Gallus gallus Uncharacterized protein (SMARCAD1)

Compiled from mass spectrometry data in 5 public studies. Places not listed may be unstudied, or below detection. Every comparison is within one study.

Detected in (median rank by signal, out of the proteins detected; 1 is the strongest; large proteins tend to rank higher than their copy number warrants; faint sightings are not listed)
- bursa of Fabricius (Gallus gallus with Reticuloendotheliosis virus) | #1100 of 5600 (1 study)
- DT40 cells | #2200 of 5100 (2 studies, 2100 to 2200)
- midbrain | #2600 of 5800 (1 study)

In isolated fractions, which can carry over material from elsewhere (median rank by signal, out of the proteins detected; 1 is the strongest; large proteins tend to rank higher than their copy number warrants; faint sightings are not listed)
- DT40 cells, chromatin | #1700 of 5700 (1 study)

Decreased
- chondrogenic micromass cultures from chicken embryonic limb bud chondroprogenitor cells | day 6 vs day 1 of chondrogenic culture | 1.8x (n=3)